# DLG1 Disks large homolog 1 in Felis catus

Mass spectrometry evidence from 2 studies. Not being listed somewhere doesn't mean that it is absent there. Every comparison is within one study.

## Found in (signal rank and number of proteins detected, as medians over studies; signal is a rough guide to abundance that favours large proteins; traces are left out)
renal medulla: #920 of 2400 (1 study)
renal cortex: #1000 of 2600 (1 study)
brain: #810 of 1300 (1 study)